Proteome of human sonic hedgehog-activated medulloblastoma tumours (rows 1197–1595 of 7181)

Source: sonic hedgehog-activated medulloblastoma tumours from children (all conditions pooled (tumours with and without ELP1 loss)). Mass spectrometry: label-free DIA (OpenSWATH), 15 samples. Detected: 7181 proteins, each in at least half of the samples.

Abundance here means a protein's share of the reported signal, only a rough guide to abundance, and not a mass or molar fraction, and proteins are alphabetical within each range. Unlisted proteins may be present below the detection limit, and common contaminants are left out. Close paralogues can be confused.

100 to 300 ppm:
gene name	protein name
ADD2	Beta-adducin
AP2M1	AP-2 complex subunit mu
APPL1	DCC-interacting protein 13-alpha
ARHGEF7	Rho guanine nucleotide exchange factor 7
ARL6IP5	PRA1 family protein 3
ATP5PF	ATP synthase peripheral stalk subunit F6, mitochondrial
ATXN2L	Ataxin-2-like protein
BAIAP2	BAR/IMD domain-containing adapter protein 2
BPNT1	3'(2'),5'-bisphosphate nucleotidase 1
CNRIP1	CB1 cannabinoid receptor-interacting protein 1
COPE	Coatomer subunit epsilon
DBNL	Drebrin-like protein
DPY30	Protein dpy-30 homolog
EIF1B	Eukaryotic translation initiation factor 1b
EIF2S3	Eukaryotic translation initiation factor 2 subunit 3
EIF4B	Eukaryotic translation initiation factor 4B
ELAVL2	ELAV-like protein 2
ENOPH1	Enolase-phosphatase E1
EPHX1	Epoxide hydrolase 1
FNBP1L	Formin-binding protein 1-like
GMFB	Glia maturation factor beta
GSTM3	Glutathione S-transferase Mu 3
HEATR1	HEAT repeat-containing protein 1
HIBCH	3-hydroxyisobutyryl-CoA hydrolase, mitochondrial
ISOC1	Isochorismatase domain-containing protein 1
IVD	Isovaleryl-CoA dehydrogenase, mitochondrial
JPT2	Jupiter microtubule associated homolog 2
LGALS3BP	Galectin-3-binding protein
LRRC59	Leucine-rich repeat-containing protein 59
LSM7	U6 snRNA-associated Sm-like protein LSm7
LYPLA1	Acyl-protein thioesterase 1
MGST3	Glutathione S-transferase 3, mitochondrial
MYG1	MYG1 exonuclease
NAMPT	Nicotinamide phosphoribosyltransferase
NME2P1	Putative nucleoside diphosphate kinase
NOMO3	BOS complex subunit NOMO3
PELP1	Proline-, glutamic acid- and leucine-rich protein 1
PFDN6	Prefoldin subunit 6
PPP1R14B	Protein phosphatase 1 regulatory subunit 14B
PRKAR1A	cAMP-dependent protein kinase type I-alpha regulatory subunit
PRPF31	U4/U6 small nuclear ribonucleoprotein Prp31
PSMD4	26S proteasome non-ATPase regulatory subunit 4
RPL22	Large ribosomal subunit protein eL22
RPS6	Small ribosomal subunit protein eS6
SARS2	Serine--tRNA ligase, mitochondrial
SEPTIN3	Neuronal-specific septin-3
SEPTIN6	Septin-6
SIN3A	Paired amphipathic helix protein Sin3a
SLC25A11	Mitochondrial 2-oxoglutarate/malate carrier protein
SMARCC1	SWI/SNF complex subunit SMARCC1
TIPRL	TIP41-like protein
TMED2	Transmembrane emp24 domain-containing protein 2
TOMM22	Mitochondrial import receptor subunit TOM22 homolog
TPD52L2	Tumor protein D54
TRA2A	Transformer-2 protein homolog alpha
ZNF638	Zinc finger protein 638

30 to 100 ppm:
gene	description
ABCF1	ATP-binding cassette sub-family F member 1
ACACA	Acetyl-CoA carboxylase 1
ACOT1	Acyl-coenzyme A thioesterase 1
ACTR3C	Actin-related protein 3C
ADD3	Gamma-adducin
ADPRS	ADP-ribosylhydrolase ARH3
AGK	Acylglycerol kinase, mitochondrial
AIMP2	Aminoacyl tRNA synthase complex-interacting multifunctional protein 2
AIP	AH receptor-interacting protein
AMBP	Protein AMBP
AMER2	APC membrane recruitment protein 2
ANK1	Ankyrin-1
ANK2	Ankyrin-2
ANKFY1	Rabankyrin-5
ANXA11	Annexin A11
AP1G1	AP-1 complex subunit gamma-1
AP1M1	AP-1 complex subunit mu-1
AP3D1	AP-3 complex subunit delta-1
APOC3	Apolipoprotein C-III
AQR	RNA helicase aquarius
ARF5	ADP-ribosylation factor 5
ARHGDIB	Rho GDP-dissociation inhibitor 2
ARID1A	AT-rich interactive domain-containing protein 1A
ARL8B	ADP-ribosylation factor-like protein 8B
ARPC5	Actin-related protein 2/3 complex subunit 5
ASH2L	Set1/Ash2 histone methyltransferase complex subunit ASH2
ASMTL	Probable bifunctional dTTP/UTP pyrophosphatase/methyltransferase protein
ATL1	Atlastin-1
ATM	Serine-protein kinase ATM
ATP13A1	Endoplasmic reticulum transmembrane helix translocase
ATP1B3	Sodium/potassium-transporting ATPase subunit beta-3
ATP2B1	Plasma membrane calcium-transporting ATPase 1
ATP6V1E1	V-type proton ATPase subunit E 1
BAG6	Large proline-rich protein BAG6
BAZ1B	Tyrosine-protein kinase BAZ1B
BCAT1	Branched-chain-amino-acid aminotransferase, cytosolic
BCKDHA	2-oxoisovalerate dehydrogenase subunit alpha, mitochondrial
BOP1	Ribosome biogenesis protein BOP1
BZW1	eIF5-mimic protein 2
BZW2	eIF5-mimic protein 1
CA2	Carbonic anhydrase 2
CADM1	Cell adhesion molecule 1
CARMIL1	F-actin-uncapping protein LRRC16A
CARS1	Cysteine--tRNA ligase, cytoplasmic
CD276	CD276 antigen
CD81	CD81 antigen
CDH2	Cadherin-2
CELF1	CUGBP Elav-like family member 1
CFL2	Cofilin-2
CHD5	Chromodomain-helicase-DNA-binding protein 5
CHD7	Chromodomain-helicase-DNA-binding protein 7
CHERP	Calcium homeostasis endoplasmic reticulum protein
CIAPIN1	Anamorsin
CLNS1A	Methylosome subunit pICln
CLTA	Clathrin light chain A
CMAS	N-acylneuraminate cytidylyltransferase
CMBL	Carboxymethylenebutenolidase homolog
CNTN1	Contactin-1
COPG2	Coatomer subunit gamma-2
COPS2	COP9 signalosome complex subunit 2
COPS3	COP9 signalosome complex subunit 3
COPS8	COP9 signalosome complex subunit 8
COQ8A	Atypical kinase COQ8A, mitochondrial
CORO1A	Coronin-1A
CORO2B	Coronin-2B
COX6C	Cytochrome c oxidase subunit 6C
CPE	Carboxypeptidase E
CPSF2	Cleavage and polyadenylation specificity factor subunit 2
CRIP1	Cysteine-rich protein 1
CSDE1	Cold shock domain-containing protein E1
CSNK2B	Casein kinase II subunit beta
CSTF1	Cleavage stimulation factor subunit 1
CSTF2T	Cleavage stimulation factor subunit 2 tau variant
CTBP2	C-terminal-binding protein 2
CYB5B	Cytochrome b5 type B
CZIB	CXXC motif containing zinc binding protein
DACH1	Dachshund homolog 1
DCTPP1	dCTP pyrophosphatase 1
DDX19B	ATP-dependent RNA helicase DDX19B
DDX21	Nucleolar RNA helicase 2
DGLUCY	D-glutamate cyclase, mitochondrial
DHRS7	Dehydrogenase/reductase SDR family member 7
DIS3	Exosome complex exonuclease RRP44
DKC1	H/ACA ribonucleoprotein complex subunit DKC1
DNAJB1	DnaJ homolog subfamily B member 1
DNAJB11	DnaJ homolog subfamily B member 11
DNAJC8	DnaJ homolog subfamily C member 8
DNAJC9	DnaJ homolog subfamily C member 9
DNPEP	Aspartyl aminopeptidase
DOCK7	Dedicator of cytokinesis protein 7
DTYMK	Thymidylate kinase
DYNC2H1	Cytoplasmic dynein 2 heavy chain 1
DYNLRB1	Dynein light chain roadblock-type 1
ECI2	Enoyl-CoA delta isomerase 2
ECPAS	Proteasome adapter and scaffold protein ECM29
EEA1	Early endosome antigen 1
EIF1AY	Eukaryotic translation initiation factor 1A, Y-chromosomal
EIF2S2	Eukaryotic translation initiation factor 2 subunit 2
EIF3D	Eukaryotic translation initiation factor 3 subunit D
EIF3L	Eukaryotic translation initiation factor 3 subunit L
EIF4E	Eukaryotic translation initiation factor 4E
EIF5B	Eukaryotic translation initiation factor 5B
ELAVL3	ELAV-like protein 3
ELOB	Elongin-B
EMD	Emerin
EPB41	Protein 4.1
EPB41L3	Band 4.1-like protein 3
ERH	Enhancer of rudimentary homolog
ETF1	Eukaryotic peptide chain release factor subunit 1
EXOC4	Exocyst complex component 4
EXOSC10	Exosome complex component 10
FAF2	FAS-associated factor 2
FBLN5	Fibulin-5
FDPS	Farnesyl pyrophosphate synthase
FERMT2	Fermitin family homolog 2
FIP1L1	Pre-mRNA 3'-end-processing factor FIP1
FKBP2	Peptidyl-prolyl cis-trans isomerase FKBP2
FLOT2	Flotillin-2
G3BP2	Ras GTPase-activating protein-binding protein 2
GATAD2B	Transcriptional repressor p66-beta
GDAP1	Ganglioside-induced differentiation-associated protein 1
GGCT	Gamma-glutamylcyclotransferase
GGT5	Glutathione hydrolase 5 proenzyme
GIT1	ARF GTPase-activating protein GIT1
GLUL	Glutamine synthetase
GLYR1	Cytokine-like nuclear factor N-PAC
GNA11	Guanine nucleotide-binding protein subunit alpha-11
GNA13	Guanine nucleotide-binding protein subunit alpha-13
GNAI1	Guanine nucleotide-binding protein G(i) subunit alpha-1
GNAI3	Guanine nucleotide-binding protein G(i) subunit alpha-3
GNPDA1	Glucosamine-6-phosphate deaminase 1
GOLGA2	Golgin subfamily A member 2
GORASP2	Golgi reassembly-stacking protein 2
GPS1	COP9 signalosome complex subunit 1
GRIPAP1	GRIP1-associated protein 1
GSPT1	Eukaryotic peptide chain release factor GTP-binding subunit ERF3A
GSTM2	Glutathione S-transferase Mu 2
GTF3C1	General transcription factor 3C polypeptide 1
GTF3C4	General transcription factor 3C polypeptide 4
GTPBP1	GTP-binding protein 1
H1-10	Histone H1.10
HARS1	Histidine--tRNA ligase, cytoplasmic
HDHD5	Haloacid dehalogenase-like hydrolase domain-containing 5
HEXB	Beta-hexosaminidase subunit beta
HGS	Hepatocyte growth factor-regulated tyrosine kinase substrate
HNRNPA1L2	Heterogeneous nuclear ribonucleoprotein A1-like 2
HSD11B2	11-beta-hydroxysteroid dehydrogenase type 2
HSD17B11	Estradiol 17-beta-dehydrogenase 11
HSD17B12	Very-long-chain 3-oxoacyl-CoA reductase
HTATSF1	17S U2 SnRNP complex component HTATSF1
IAH1	Isoamyl acetate-hydrolyzing esterase 1 homolog
IDH3A	Isocitrate dehydrogenase [NAD] subunit alpha, mitochondrial
IGF2BP3	Insulin-like growth factor 2 mRNA-binding protein 3
ILKAP	Integrin-linked kinase-associated serine/threonine phosphatase 2C
ISYNA1	Inositol-3-phosphate synthase 1
ITIH5	Inter-alpha-trypsin inhibitor heavy chain H5
ITPA	Inosine triphosphate pyrophosphatase
JPT1	Jupiter microtubule associated homolog 1
KDM3B	Lysine-specific demethylase 3B
KIF21A	Kinesin-like protein KIF21A
KIF2A	Kinesin-like protein KIF2A
KPNA4	Importin subunit alpha-3
LAMA4	Laminin subunit alpha-4
LANCL2	LanC-like protein 2
LARP1	La-related protein 1
LBR	Delta(14)-sterol reductase LBR
LLGL1	Lethal(2) giant larvae protein homolog 1
LSM2	U6 snRNA-associated Sm-like protein LSm2
LSM4	U6 snRNA-associated Sm-like protein LSm4
LSM6	U6 snRNA-associated Sm-like protein LSm6
MAP1LC3B2	Microtubule-associated protein 1 light chain 3 beta 2
MBD3	Methyl-CpG-binding domain protein 3
MCCC2	Methylcrotonoyl-CoA carboxylase beta chain, mitochondrial
MCTS1	Malignant T-cell-amplified sequence 1
MDN1	Midasin
MED17	Mediator of RNA polymerase II transcription subunit 17
MLEC	Malectin
MRE11	Double-strand break repair protein MRE11
MRTO4	mRNA turnover protein 4 homolog
MSI2	RNA-binding protein Musashi homolog 2
MTCH2	Mitochondrial carrier homolog 2
MTCL3	Microtubule cross-linking factor 3
MTDH	Protein LYRIC
MYH11	Myosin-11
MYO6	Unconventional myosin-VI
NAA15	N-alpha-acetyltransferase 15, NatA auxiliary subunit
NAT10	RNA cytidine acetyltransferase
NDRG3	Protein NDRG3
NDUFA5	NADH dehydrogenase [ubiquinone] 1 alpha subcomplex subunit 5
NDUFA8	NADH dehydrogenase [ubiquinone] 1 alpha subcomplex subunit 8
NDUFAB1	Acyl carrier protein, mitochondrial
NELFCD	Negative elongation factor C/D
NHLRC2	NHL repeat-containing protein 2
NHP2	H/ACA ribonucleoprotein complex subunit 2
NIT1	Deaminated glutathione amidase
NOLC1	Nucleolar and coiled-body phosphoprotein 1
NRIP2	Nuclear receptor-interacting protein 2
NTPCR	Cancer-related nucleoside-triphosphatase
NUCKS1	Nuclear ubiquitous casein and cyclin-dependent kinase substrate 1
NUP153	Nuclear pore complex protein Nup153
NUP160	Nuclear pore complex protein Nup160
NUP50	Nuclear pore complex protein Nup50
NUP62	Nuclear pore glycoprotein p62
NXF1	Nuclear RNA export factor 1
OGT	UDP-N-acetylglucosamine--peptide N-acetylglucosaminyltransferase 110 kDa subunit
PABPC1	Polyadenylate-binding protein 1
PABPC4	Polyadenylate-binding protein 4
PABPN1	Polyadenylate-binding protein 2
PAF1	RNA polymerase II-associated factor 1 homolog
PAXX	Protein PAXX
PBRM1	Protein polybromo-1
PCBP3	Poly(rC)-binding protein 3
PCCA	Propionyl-CoA carboxylase alpha chain, mitochondrial
PCNP	PEST proteolytic signal-containing nuclear protein
PDAP1	28 kDa heat- and acid-stable phosphoprotein
PDCD4	Programmed cell death protein 4
PDCD5	Programmed cell death protein 5
PDHX	Pyruvate dehydrogenase protein X component, mitochondrial
PDLIM1	PDZ and LIM domain protein 1
PFDN5	Prefoldin subunit 5
PHIP	PH-interacting protein
PIN1	Peptidyl-prolyl cis-trans isomerase NIMA-interacting 1
PITPNB	Phosphatidylinositol transfer protein beta isoform
PLD3	5'-3' exonuclease PLD3
PLS3	Plastin-3
PMVK	Phosphomevalonate kinase
PNN	Pinin
POGZ	Pogo transposable element with ZNF domain
POLD1	DNA polymerase delta catalytic subunit
POLDIP3	Polymerase delta-interacting protein 3
POR	NADPH--cytochrome P450 reductase
PPAT	Amidophosphoribosyltransferase
PPME1	Protein phosphatase methylesterase 1
PPP2R2A	Serine/threonine-protein phosphatase 2A 55 kDa regulatory subunit B alpha isoform
PPP2R5D	Serine/threonine-protein phosphatase 2A 56 kDa regulatory subunit delta isoform
PREX1	Phosphatidylinositol 3,4,5-trisphosphate-dependent Rac exchanger 1 protein
PRKAR2B	cAMP-dependent protein kinase type II-beta regulatory subunit
PRPF4	U4/U6 small nuclear ribonucleoprotein Prp4
PRPSAP2	Phosphoribosyl pyrophosphate synthase-associated protein 2
PSMB6	Proteasome subunit beta type-6
PSMB7	Proteasome subunit beta type-7
PSMD8	26S proteasome non-ATPase regulatory subunit 8
PSMF1	Proteasome inhibitor PI31 subunit
PTPA	Serine/threonine-protein phosphatase 2A activator
PTPN11	Tyrosine-protein phosphatase non-receptor type 11
PZP	Pregnancy zone protein
RAB1A	Ras-related protein Rab-1A
RAB5A	Ras-related protein Rab-5A
RAB5C	Ras-related protein Rab-5C
RAB6A	Ras-related protein Rab-6A
RAE1	mRNA export factor RAE1
RAVER1	Ribonucleoprotein PTB-binding 1
RBM4	RNA-binding protein 4
RCN3	Reticulocalbin-3
RHOB	Rho-related GTP-binding protein RhoB
RPL10A	Large ribosomal subunit protein uL1
RPL23A	Large ribosomal subunit protein uL23
RPL4	Large ribosomal subunit protein uL4
RPS13	Small ribosomal subunit protein uS15
RPS27L	Ribosomal protein eS27-like
RPS8	Small ribosomal subunit protein eS8
RRM1	Ribonucleoside-diphosphate reductase large subunit
RSF1	Remodeling and spacing factor 1
RSU1	Ras suppressor protein 1
RTN3	Reticulon-3
S100A6	Protein S100-A6
SAMM50	Sorting and assembly machinery component 50 homolog
SCFD1	Sec1 family domain-containing protein 1
SCP2	Sterol carrier protein 2
SEC23IP	SEC23-interacting protein
SEPTIN5	Septin-5
SERPINB6	Serpin B6
SERPINF1	Pigment epithelium-derived factor
SEZ6L	Seizure 6-like protein
SF3A2	Splicing factor 3A subunit 2
SF3B4	Splicing factor 3B subunit 4
SKIC2	Superkiller complex protein 2
SLC25A12	Electrogenic aspartate/glutamate antiporter SLC25A12, mitochondrial
SLC25A22	Mitochondrial glutamate carrier 1
SLC25A6	ADP/ATP translocase 3
SLC3A2	Amino acid transporter heavy chain SLC3A2
SMARCA4	SWI/SNF-related matrix-associated actin-dependent regulator of chromatin subfamily A member 4
SMARCB1	SWI/SNF-related matrix-associated actin-dependent regulator of chromatin subfamily B member 1
SMARCD1	SWI/SNF-related matrix-associated actin-dependent regulator of chromatin subfamily D member 1
SMCHD1	Structural maintenance of chromosomes flexible hinge domain-containing protein 1
SMS	Spermine synthase
SNAP25	Synaptosomal-associated protein 25
SNRPC	U1 small nuclear ribonucleoprotein C
SNW1	SNW domain-containing protein 1
SNX12	Sorting nexin-12
SNX2	Sorting nexin-2
SPAG9	C-Jun-amino-terminal kinase-interacting protein 4
SPARC	SPARC
SPTA1	Spectrin alpha chain, erythrocytic 1
SPTB	Spectrin beta chain, erythrocytic
SPTBN2	Spectrin beta chain, non-erythrocytic 2
SRP68	Signal recognition particle subunit SRP68
SRP72	Signal recognition particle subunit SRP72
SRSF5	Serine/arginine-rich splicing factor 5
SRSF6	Serine/arginine-rich splicing factor 6
SSR1	Translocon-associated protein subunit alpha
SSR4	Translocon-associated protein subunit delta
STRBP	Spermatid perinuclear RNA-binding protein
STT3A	Dolichyl-diphosphooligosaccharide--protein glycosyltransferase subunit STT3A
SUCLG2	Succinate--CoA ligase [GDP-forming] subunit beta, mitochondrial
SURF4	Surfeit locus protein 4
SYMPK	Symplekin
TCOF1	Treacle protein
TERF2IP	Telomeric repeat-binding factor 2-interacting protein 1
TFRC	Transferrin receptor protein 1
TIMM44	Mitochondrial import inner membrane translocase subunit TIM44
TMT1A	Thiol S-methyltransferase TMT1A
TMX1	Thioredoxin-related transmembrane protein 1
TNKS1BP1	182 kDa tankyrase-1-binding protein
TPPP3	Tubulin polymerization-promoting protein family member 3
TPT1	Translationally-controlled tumor protein
TRMT112	Multifunctional methyltransferase subunit TRM112-like protein
TSG101	Tumor susceptibility gene 101 protein
TSNAX	Translin-associated protein X
TTR	Transthyretin
TUBG1	Tubulin gamma-1 chain
UBAP2L	Ubiquitin-associated protein 2-like
UBE2D3	Ubiquitin-conjugating enzyme E2 D3
UBE2V2	Ubiquitin-conjugating enzyme E2 variant 2
UBE3A	Ubiquitin-protein ligase E3A
UBQLN4	Ubiquilin-4
UBXN1	UBX domain-containing protein 1
UFM1	Ubiquitin-fold modifier 1
UMPS	Uridine 5'-monophosphate synthase
UQCRH	Cytochrome b-c1 complex subunit 6, mitochondrial
UROD	Uroporphyrinogen decarboxylase
USP10	Ubiquitin carboxyl-terminal hydrolase 10
VAC14	Protein VAC14 homolog
VBP1	Prefoldin subunit 3
VPS26A	Vacuolar protein sorting-associated protein 26A
VPS29	Vacuolar protein sorting-associated protein 29
VWA1	von Willebrand factor A domain-containing protein 1
WDR5	WD repeat-containing protein 5
XPOT	Exportin-T
XRCC1	DNA repair protein XRCC1
YKT6	Synaptobrevin homolog YKT6
ZFR	Zinc finger RNA-binding protein
ZMYND8	MYND-type zinc finger-containing chromatin reader ZMYND8